== Rattus norvegicus Stard7 Phosphatidylcholine transfer protein ==

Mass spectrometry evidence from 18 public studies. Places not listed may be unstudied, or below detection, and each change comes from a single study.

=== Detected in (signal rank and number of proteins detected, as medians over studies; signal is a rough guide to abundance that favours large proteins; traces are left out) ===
- heart  no. 2500 of 4600 (5 studies, 340 to 4000)
- atrial cardiomyocytes  no. 2600 of 4400 (1 study)
- primitive heart tube  no. 3400 of 7100 (1 study)
- hippocampus  no. 3700 of 8000 (3 studies, 3200 to 4200)
- NR8383 cells  no. 3500 of 6000 (1 study)
- INS-1 cells  no. 3400 of 5000 (1 study)
- heart primordium  no. 4100 of 7200 (1 study)
- left ventricle  no. 3700 of 5400 (1 study)
- cultured neuronal cells  no. 4200 of 6300 (1 study)
- kidney  no. 4800 of 7600 (2 studies, 4500 to 5100)
- neurointermediate lobe of pituitary  no. 4700 of 7000 (1 study)
- INS-1E cells  no. 6500 of 10000 (1 study)

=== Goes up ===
- membrane-enriched fraction of rat L6 myoblast cell line differentiated into myotubes | 3 days of differentiation vs undifferentiated myoblasts | 1.5-fold (n=3)
- membrane-enriched fraction of rat L6 myoblast cell line differentiated into myotubes | 7-day myotubes vs undifferentiated myoblasts | 1.8-fold (n=3)

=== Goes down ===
- rat alveolar macrophage NR8383 cells | iE-DAP (24 h) vs untreated | 1.8-fold (n=4)